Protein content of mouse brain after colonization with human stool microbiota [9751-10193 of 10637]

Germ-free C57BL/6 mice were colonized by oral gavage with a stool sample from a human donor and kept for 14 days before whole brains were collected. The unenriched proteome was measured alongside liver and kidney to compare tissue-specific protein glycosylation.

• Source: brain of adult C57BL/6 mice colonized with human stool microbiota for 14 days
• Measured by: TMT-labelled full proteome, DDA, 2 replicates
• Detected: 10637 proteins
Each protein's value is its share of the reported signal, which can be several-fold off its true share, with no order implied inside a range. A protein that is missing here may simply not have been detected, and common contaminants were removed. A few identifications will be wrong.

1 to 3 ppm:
Ankyrin repeat and SOCS box protein 8 (Asb8); Chromodomain Y-like protein 2 (Cdyl2); Cilia- and flagella-associated protein 300 (Cfap300); Coordinator of PRMT5 and differentiation stimulator (Coprs); F-box and WD-40 domain protein 17 (Fbxw17); Protein lin-9 homolog (Lin9); Cell cycle control protein 50B (Tmem30b); Tro protein (Tro).

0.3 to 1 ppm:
Protein ABHD13 (Abhd13); Alpha/beta hydrolase domain-containing protein 17C (Abhd17c); ABI family member 3-binding protein (Abi3bp); Protein Abitram (Abitram); Ankyrin repeat and BTB/POZ domain-containing protein 1 (Abtb1); Tartrate-resistant acid phosphatase type 5 (Acp5); Activin receptor type-1-like (Acvrl1); Adenylate cyclase type 4 (Adcy4); Adiponectin receptor protein 2 (Adipor2); Activity-dependent neuroprotector homeobox protein 2 (Adnp2); Alpha-2A adrenergic receptor (Adra2a); LIM domain-containing protein ajuba (Ajuba); Akirin-2 (Akirin2); Microtubule organization protein AKNA (Akna); Centrosome-associated protein ALMS1 (Alms1); Anaphase-promoting complex subunit 16 (Anapc16); Angiopoietin-related protein 2 (Angptl2); Apolipoprotein B receptor (Apobr); Apolipoprotein C-IV (Apoc4); Apolipoprotein L 7a (Apol7a); Aquaporin-7 (Aqp7); ADP-ribosylation factor-related protein 1 (Arfrp1); Rho guanine nucleotide exchange factor 19 (Arhgef19); Rho guanine nucleotide exchange factor 38 (Arhgef38); AT-rich interactive domain-containing protein 5A (Arid5a); ARL14 effector protein (Arl14ep); Ecto-ADP-ribosyltransferase 3 (Art3); Ankyrin repeat and SOCS box protein 3 (Asb3); Cysteine protease ATG4A (Atg4a); ATR-interacting protein (Atrip).
Uncharacterized protein C1orf122 homolog (B1ARW8); Beta-1,4-N-acetylgalactosaminyltransferase 3 (B4galnt3); Beta-1,4-galactosyltransferase 7 (B4galt7); Bromo adjacent homology domain-containing 1 protein (Bahd1); Bromodomain adjacent to zinc finger domain protein 1A (Baz1a); B-cell CLL/lymphoma 7 protein family member C (Bcl7c); BEN domain-containing protein 5 (Bend5); BPI fold-containing family A member 2 (Bpifa2); Voltage-dependent calcium channel gamma-7 subunit (Cacng7); Calpain-10 (Capn10); Calpain-6 (Capn6); Caspase recruitment domain-containing protein 10 (Card10); Protein CBFA2T3 (Cbfa2t3); E3 ubiquitin-protein ligase CBL-C (Cblc); Coiled-coil domain-containing protein 39 (Ccdc39); C-C motif chemokine 9 (Ccl9); T-cell surface glycoprotein CD4 (Cd4); SLAM family member 5 (Cd84); Cadherin-23 (Cdh23); Cyclin-dependent kinase-like 2 (Cdkl2); Cyclin-dependent kinase inhibitor 1C (Cdkn1c); CCAAT/enhancer-binding protein gamma (Cebpg); Major centromere autoantigen B (Cenpb); Centrosomal protein of 57 kDa (Cep57); Centrosomal protein of 78 kDa (Cep78); Carboxylic ester hydrolase (Ces1a); Properdin (Cfp); Chromatin accessibility complex protein 1 (Chrac1); Protein CIP2A (Cip2a); CDKN1A-interacting zinc finger protein 1 (Ciz1).
Claudin-19 (Cldn19); Claudin-8 (Cldn8); Dual specificity protein kinase CLK1 (Clk1); Dual specificity protein kinase CLK4 (Clk4); Battenin (Cln3); Ceroid-lipofuscinosis, neuronal 6 (Cln6); CCR4-NOT transcription complex subunit 8 (Cnot8); Contactin-5 (Cntn5); Contactin-associated protein like 5-2 (Cntnap5b); Centrobin (Cntrob); Col4a5 protein (Col4a5); Collagen, type IV, alpha 6 (Col4a6); Collagen type V alpha 3 chain (Col5a3); Collectin-10 (Colec10); Cleavage and polyadenylation specificity factor subunit 4 (Cpsf4); Ciliary rootlet coiled-coil protein 2 (Crocc2); C-reactive protein (Crp); Chondroitin sulfate N-acetylgalactosaminyltransferase 2 (Csgalnact2); Citrate synthase (Csl); Cancer/testis antigen 55 (Ct55); Cytoplasmic tRNA 2-thiolation protein 1 (Ctu1); NADH-cytochrome b5 reductase-like (Cyb5rl); Cytochrome P450, family 2, subfamily c, polypeptide 68 (Cyp2c68); Cytohesin-4 (Cyth4); Dysbindin domain-containing protein 1 (Dbndd1); DDB1- and CUL4-associated factor 12-like protein 1 (Dcaf12l1); Death effector domain-containing protein (Dedd); Differentially expressed in FDCP 6 (Def6); DENN domain-containing protein 2D (Dennd2d); Derlin-3 (Derl3).
DET1 homolog (Det1); Integral membrane protein DGCR2/IDD (Dgcr2); DNA replication ATP-dependent helicase/nuclease DNA2 (Dna2); Protein kintoun (Dnaaf2); Deoxyribonuclease-1-like 1 (Dnase1l1); Docking protein 2 (Dok2); Protein Dok-7 (Dok7); DNA damage-regulated autophagy modulator protein 2 (Dram2); E3 ubiquitin-protein ligase DTX4 (Dtx4); Dual specificity protein phosphatase 14 (Dusp14); Dual specificity protein phosphatase 19 (Dusp19); Dual specificity tyrosine-phosphorylation-regulated kinase 2 (Dyrk2); EEF1A lysine methyltransferase 4 (Eef1akmt4); Protein-lysine N-methyltransferase EEF2KMT (Eef2kmt); EF-hand and coiled-coil domain-containing protein 1 (Efcc1); EF-hand domain-containing protein 1 (Efhc1); RNA polymerase II elongation factor ELL2 (Ell2); ELMO domain-containing protein 3 (Elmod3); Homeobox protein engrailed-2 (En2); Ectoderm-neural cortex protein 1 (Enc1); Ephrin type-A receptor 3 (Epha3); Epidermal growth factor receptor kinase substrate 8-like protein 3 (Eps8l3); DNA excision repair protein ERCC-6-like 2 (Ercc6l2); Serine/threonine-protein kinase/endoribonuclease IRE1 (Ern1); Protein C-ets-1 (Ets1); Protein EURL homolog (Eurl); Exonuclease V (Exo5); Protein phosphatase EYA3 (Eya3); Fanconi anemia core complex-associated protein 100 (Faap100); Family with sequence similarity 104, member A (Fam104a).
Protein FAM118A (Fam118a); Protein FAM13B (Fam13b); Probable fibrosin-1 (Fbrs); F-box only protein 46 (Fbxo46); F-box/WD repeat-containing protein 2 (Fbxw2); High affinity immunoglobulin gamma Fc receptor I (Fcgr1); FYVE, RhoGEF and PH domain-containing protein 2 (Fgd2); Fidgetin (Fign); Choline/ethanolamine transporter FLVCR2 (Flvcr2); Fibronectin type III domain-containing protein 10 (Fndc10); Folate receptor beta (Folr2); Forkhead box protein N3 (Foxn3); Forkhead box protein P4 (Foxp4); FAD-dependent oxidoreductase domain-containing protein 2 (Foxred2); FRAS1-related extracellular matrix protein 1 (Frem1); Furin (Furin); GDP-fucose protein O-fucosyltransferase 4 (Fut11); FYN-binding protein 2 (Fyb2); Fizzy-related protein homolog (Fzr1); Gem-associated protein 8 (Gemin8); Gametogenetin-binding protein 2 (Ggnbp2); Glycosyltransferase 8 domain-containing protein 1 (Glt8d1); Predicted gene 11639 (Gm11639); Predicted gene, 50478 (Gm50478); Glia maturation factor gamma (Gmfg); GEM-interacting protein (Gmip); Guanine nucleotide-binding protein subunit beta-like protein 1 (Gnb1l); Platelet glycoprotein Ib alpha chain (Gp1ba); Platelet glycoprotein Ib beta chain (Gp1bb); Vasculin (Gpbp1).
G-protein coupled receptor 62 (Gpr62); G protein-regulated inducer of neurite outgrowth 2 (Gprin2); Gasdermin-C3 (Gsdmc3); Glutathione S-transferase C-terminal domain-containing protein (Gstcd); tRNA-queuosine alpha-mannosyltransferase (Gtdc1); Class II histocompatibility antigen, M beta 1 chain (H2-DMb1); HAUS augmin-like complex subunit 3 (Haus3); HAUS augmin-like complex subunit 5 (Haus5); HAUS augmin-like complex, subunit 6 (Haus6); HAUS augmin-like complex subunit 7 (Haus7); Proheparin-binding EGF-like growth factor (Hbegf); HMG box-containing protein 1 (Hbp1); Transcription factor HES-1 (Hes1); Transcription cofactor HES-6 (Hes6); Hypermethylated in cancer 1 protein (Hic1); Heparanase (Hpse); Checkpoint protein HUS1 (Hus1); Interferon-activated gene 207 (Ifi207); Interferon-activable protein 211 (Ifi211); Interferon-related developmental regulator 1 (Ifrd1); Intraflagellar transport protein 20 homolog (Ift20); Immunoglobulin heavy variable 14-2 (Ighv14-2); Immunoglobulin kappa variable 1-135 (Igkv1-135); Immunoglobulin kappa variable 4-58 (Igkv4-58); Immunoglobulin kappa chain variable 8-30 (Igkv8-30); Ig lambda-2 chain C region (Iglc2); Interleukin-11 receptor subunit alpha-1 (Il11ra1); Interleukin-17 receptor A (Il17ra); Immunoglobulin-like domain-containing receptor 1 (Ildr1); Inhibitor of growth protein 1 (Ing1).
INO80 complex subunit E (Ino80e); Protein inscuteable homolog (Insc); Insulin receptor-related protein (Insrr); Actin-binding protein IPP (Ipp); Interferon regulatory factor 2 (Irf2); Iroquois-class homeodomain protein IRX-2 (Irx2); Tyrosine-protein kinase JAK3 (Jak3); Protein JTB (Jtb); KAT8 regulatory NSL complex subunit 2 (Kansl2); Potassium voltage-gated channel subfamily A member 5 (Kcna5); A-type voltage-gated potassium channel KCND1 (Kcnd1); Voltage-gated inwardly rectifying potassium channel KCNH3 (Kcnh3); Voltage-gated delayed rectifier potassium channel KCNH5 (Kcnh5); Potassium channel subfamily K member 4 (Kcnk4); Protein hinderin (Kiaa1328); Kin of IRRE-like protein 2 (Kirrel2); Kelch domain-containing protein 10 (Klhdc10); Kelch-like protein 2 (Klhl2); Kelch-like 5 (Klhl5); Kallikrein c (Klk5); Inactive histone-lysine N-methyltransferase 2E (Kmt2e); Xylosyl- and glucuronyltransferase LARGE1 (Large1); Layilin (Layn); Low-density lipoprotein receptor class A domain-containing protein 3 (Ldlrad3); DNA ligase 4 (Lig4); Protein lin-37 homolog (Lin37); Protein lin-52 homolog (Lin52); Hepatic triacylglycerol lipase (Lipc); Lysyl oxidase homolog 4 (Loxl4); Protein LRATD1 (Lratd1).
Low-density lipoprotein receptor-related protein 12 (Lrp12); Low-density lipoprotein receptor-related protein 8 (Lrp8); Leucine-rich repeat-containing protein 61 (Lrrc61); Leucine-rich repeat and coiled-coil domain-containing protein 1 (Lrrcc1); Latent-transforming growth factor beta-binding protein 1 (Ltbp1); Mitogen-activated protein kinase 13 (Mapk13); Mitogen-activated protein kinase 4 (Mapk4); MARVEL domain-containing protein 1 (Marveld1); Multiple C2 and transmembrane domain-containing protein 2 (Mctp2); Mediator of RNA polymerase II transcription subunit 19 (Med19); Mediator of RNA polymerase II transcription subunit 26 (Med26); Probable methyltransferase-like protein 25 (Mettl25); Microfibrillar-associated protein 5 (Mfap5); Major facilitator superfamily domain-containing protein 9 (Mfsd9); Alpha-1,6-mannosylglycoprotein 6-beta-N-acetylglucosaminyltransferase B (Mgat5b); Major intrinsically disordered Notch2-binding receptor 1 (Minar1); Tectonic-like complex member MKS1 (Mks1); Myeloid leukemia factor 1 (Mlf1); Protein AF-10 (Mllt10); Cobalamin trafficking protein CblD (Mmadhc); Modulator of apoptosis 1 (Moap1); M-phase phosphoprotein 9 (Mphosph9); Maestro heat-like repeat-containing protein family member 2A (Mroh2a); Myb/SANT-like DNA-binding domain-containing protein 2 (Msantd2); DNA mismatch repair protein Msh3 (Msh3); RNA-binding protein Musashi homolog 1 (Msi1); MSL complex subunit 3 (Msl3); Methionine-R-sulfoxide reductase B1 (Msrb1); Mitochondrial nucleoid-associated protein 1 (Mtnap1); Myomesin 2 (Myom2).
N-alpha-acetyltransferase 40 (Naa40); N-alpha-acetyltransferase 60 (Naa60); Baculoviral IAP repeat-containing protein 1b (Naip2); Nanos homolog 1 (Nanos1); Nucleosome assembly protein 1-like 3 (Nap1l3); Nuclear prelamin A recognition factor (Narf); Nuclear receptor coactivator 4 (Ncoa4); NADH dehydrogenase [ubiquinone] 1 alpha subcomplex assembly factor 8 (Ndufaf8); Nuclear envelope integral membrane protein 1 (Nemp1); Sialidase-2 (Neu2); NFATC2-interacting protein (Nfatc2ip); Nuclear factor of activated T-cells, cytoplasmic 3 (Nfatc3); NF-kappa-B inhibitor epsilon (Nfkbie); Tumor necrosis factor receptor superfamily member 16 (Ngfr); NKAP domain-containing 1 (Nkapd1); NK-tumor recognition protein (Nktr); NLR family CARD domain-containing protein 4 (Nlrc4); Nuclear receptor subfamily 1 group I member 2 (Nr1i2); Non-structural maintenance of chromosomes element 4 (Nsmce4a); NUAK family SNF1-like kinase 2 (Nuak2); Dehydrodolichyl diphosphate synthase complex subunit Nus1 (Nus1); Olfactory receptor MOR283-11 (Or2ag2); Origin recognition complex subunit 3 (Orc3); Origin recognition complex subunit 5 (Orc5); Oxidative stress-induced growth inhibitor 1 (Osgin1); Esterase OVCA2 (Ovca2); Ig kappa chain V-V region HP R16.7 (P01644); Polyadenylate-binding protein 1-like (Pabpc1l); Inactive serine protease PAMR1 (Pamr1); POZ (BTB) and AT hook-containing zinc finger 1 (Patz1).
Pre-B-cell leukemia transcription factor 2 (Pbx2); Protocadherin beta-14 (Pcdhb14); Protocadherin beta 20 (Pcdhb20); Proprotein convertase subtilisin/kexin type 5 (Pcsk5); Proprotein convertase subtilisin/kexin type 9 (Pcsk9); Programmed cell death protein 2-like (Pdcd2l); PDZ domain-containing protein 4 (Pdzd4); PDZ domain-containing protein 7 (Pdzd7); Protein PET100 homolog, mitochondrial (Pet100); Pleckstrin homology-like domain family A member 2 (Phlda2); Homeobox protein PKNOX1 (Pknox1); Phospholipase A1 member A (Pla1a); Placenta-specific protein 9 (Plac9); Pleckstrin homology domain-containing family A member 3 (Plekha3); Pleckstrin homology domain-containing family J member 1 (Plekhj1); Polyisoprenoid diphosphate/phosphate phosphohydrolase PLPP6 (Plpp6); PMS1 homolog 1, mismatch repair system component (Pms1); Purine nucleoside phosphorylase (Pnp2); DNA-directed RNA polymerase I subunit RPA34 (Polr1g); Protection of telomeres protein 1 (Pot1); Protein phosphatase 1M (Ppm1m); E3 ubiquitin-protein ligase PPP1R11 (Ppp1r11); Protein phosphatase 1 regulatory subunit 3C (Ppp1r3c); Serine/threonine-protein kinase D3 (Prkd3); Protein arginine N-methyltransferase 6 (Prmt6); Proline-rich basic protein 1 (Prob1); Proline-rich 14-like (Prr14l); Serine protease 23 (Prss23); Securin (Pttg1); Required for drug-induced death protein 1 (Q8BGN9).
Uncharacterized protein C8orf76 homolog (Q9D2X8); Uncharacterized protein C3orf62 homolog (Q9D9C7); Glutamine and serine-rich protein 1 (Qser1); Ras-related protein Rab-27A (Rab27a); Retinoic acid receptor responder (tazarotene-induced) 1 (Rarres1); RAS, guanyl-releasing protein 3 (Rasgrp3); RNA binding protein fox-1 homolog 1 (Rbfox1); RNA-binding protein 24 (Rbm24); RNA-binding protein 48 (Rbm48); RCC1 and BTB domain-containing protein 1 (Rcbtb1); Retroelement silencing factor 1 (Resf1); Regulator of cell cycle RGCC (Rgcc); Rhomboid-related protein 1 (Rhbdl1); Rho-related GTP-binding protein RhoC (Rhoc); Ribonuclease H1 (Rnaseh1); E3 ubiquitin-protein ligase RNF115 (Rnf115); E3 ubiquitin-protein ligase RNF135 (Rnf135); E3 ubiquitin-protein ligase RNF166 (Rnf166); E3 ubiquitin-protein ligase RNF187 (Rnf187); E3 ubiquitin-protein ligase RNFT1 (Rnft1); Tyrosine-protein kinase transmembrane receptor ROR2 (Ror2); Ribonuclease P protein subunit p25 (Rpp25); Ribosomal RNA processing protein 36 homolog (Rrp36); S-adenosylmethionine-dependent nucleotide dehydratase RSAD2 (Rsad2); Arginine/serine-rich protein 1 (Rsrp1); Receptor-transporting protein 4 (Rtp4); Ribitol-5-phosphate xylosyltransferase 1 (Rxylt1); Serine/threonine-protein kinase SBK1 (Sbk1); Scavenger receptor class F member 2 (Scarf2); Signal peptide, CUB and EGF-like domain-containing protein 3 (Scube3).
Serologically defined colon cancer antigen 8 homolog (Sdccag8); Semaphorin-3F (Sema3f); Alpha-1-antitrypsin 1-6 (Serpina1f); Scm-like with four MBT domains protein 1 (Sfmbt1); Phosphatidylcholine:ceramide cholinephosphotransferase 1 (Sgms1); Protein shisa-4 (Shisa4); SUMO-interacting motif-containing protein 1 (Simc1); Solute carrier family 13 (sodium/sulfate symporters), member 4 (Slc13a4); Mitochondrial glutathione transporter SLC25A39 (Slc25a39); Solute carrier family 25 member 48 (Slc25a48); Sulfate transporter (Slc26a2); Solute carrier family 35 member D3 (Slc35d3); Solute carrier family 35 member G1 (Slc35g1); Choline transporter-like protein 3 (Slc44a3); Proton-coupled folate transporter (Slc46a1); Solute carrier family 52, riboflavin transporter, member 2 (Slc52a2); Sodium/hydrogen exchanger 9 (Slc9a9); Solute carrier organic anion transporter family member 1A4 (Slco1a4); SLIT and NTRK-like protein 6 (Slitrk6); Single-pass membrane and coiled-coil domain-containing protein 3 (Smco3); Small integral membrane protein 22 (Smim22); Transcription factor SOX-6 (Sox6); Sphingosine-1-phosphate transporter SPNS2 (Spns2); Osteopontin (Spp1); Protein sprouty homolog 1 (Spry1); Protein sprouty homolog 4 (Spry4); 3-oxo-5-alpha-steroid 4-dehydrogenase 2 (Srd5a2); Single-stranded DNA-binding protein 3 (Ssbp3); Microtubule nucleation factor SSNA1 (Ssna1); Type 2 lactosamine alpha-2,3-sialyltransferase (St3gal6).
Alpha-N-acetyl-neuraminyl-2,3-beta-galactosyl-1,3-N-acetyl-galactosaminide alpha-2,6-sialyltransferase (St6galnac4); Suppressor of tumorigenicity 7 protein-like (St7l); SPT3, SAGA and STAGA complex component (Supt3); Sushi, von Willebrand factor type A, EGF and pentraxin domain-containing protein 1 (Svep1); Synaptotagmin-like protein 1 (Sytl1); Tachykinin-3 (Tac3); Tafazzin (Tafazzin); Tectonic-1 (Tctn1); Transcription factor Dp-1 (Tfdp1); Transforming growth factor beta-1 proprotein (Tgfb1); TGF-beta receptor type-2 (Tgfbr2); Thrombospondin type-1 domain-containing protein 1 (Thsd1); Thrombospondin type-1 domain-containing protein 4 (Thsd4); U6 snRNA (guanine-N(2))-methyltransferase THUMPD2 (Thumpd2); TERF1-interacting nuclear factor 2 (Tinf2); TM2 domain-containing protein 3 (Tm2d3); Transmembrane and coiled-coil domain-containing protein 6 (Tmco6); Meckelin (Tmem67); EKC/KEOPS complex subunit Tprkb (Tprkb); TNF receptor-associated factor 4 (Traf4); Transient receptor potential cation channel subfamily M member 2 (Trpm2); tRNA 2'-phosphotransferase 1 (Trpt1); Teashirt homolog 3 (Tshz3); Peripheral-type benzodiazepine receptor-associated protein 1 (Tspoap1); Tetratricopeptide repeat protein 39A (Ttc39a); Tuftelin (Tuft1); Tumor suppressor candidate gene 1 protein homolog (Tusc1); Thioredoxin-interacting protein (Txnip); Ubiquitin domain-containing protein 1 (Ubtd1); Netrin receptor UNC5B (Unc5b).
Ubiquitin carboxyl-terminal hydrolase 1 (Usp1); Ubiquitin carboxyl-terminal hydrolase 43 (Usp43); Uronyl 2-sulfotransferase (Ust); Vesicle-associated membrane protein 3 (Vamp3); Ventricular zone-expressed PH domain-containing protein 1 (Veph1); Vascular endothelial zinc finger 1 (Vezf1); Vacuolar protein sorting-associated protein 37D (Vps37d); V-set and immunoglobulin domain-containing 4 (Vsig4); von Willebrand factor A domain-containing protein 2 (Vwa2); Actin nucleation-promoting factor WAS (Was); WD repeat- and FYVE domain-containing protein 4 (Wdfy4); Protein Wnt-5a (Wnt5a); Sialate:O-sulfotransferase 1 (Wscd1); WW domain-containing transcription regulator protein 1 (Wwtr1); Yae1 domain-containing 1 (Yae1d1); YY1-associated factor 2 (Yaf2); Endoribonuclease YbeY (Ybey); Probable splicing factor YJU2B (Yju2b); Zinc finger BED domain-containing protein 3 (Zbed3); Zinc finger and BTB domain-containing protein 17 (Zbtb17); Zinc finger and BTB domain-containing protein 4 (Zbtb4); Zinc finger CCHC domain-containing protein 7 (Zcchc7); Palmitoyltransferase ZDHHC2 (Zdhhc2); Zinc finger protein ZFAT (Zfat); Zinc finger homeobox protein 3 (Zfhx3); Zinc finger protein 266 (Zfp266); Zinc finger protein 358 (Zfp358); Zinc finger protein 446 (Zfp446); Zinc finger protein 646 (Zfp646); Zinc finger protein 777 (Zfp777).
Zinc finger matrin-type protein 3 (Zmat3); Zinc finger protein 260 (Znf260); Zinc finger protein 32 (Znf32); Zinc finger protein 346 (Znf346); Zinc finger protein 431 (Znf431); E3 SUMO-protein ligase ZNF451 (Znf451); Zinc finger protein 462 (Znf462); Zinc finger protein 511 (Znf511); Zinc finger protein 579 (Znf579); Zinc finger protein 672 (Znf672); Zinc finger protein 691 (Znf691); Zinc finger protein 704 (Znf704); Zinc finger protein 740 (Znf740); Zinc finger HIT domain-containing protein 1 (Znhit1); Box C/D snoRNA protein 1 (Znhit6).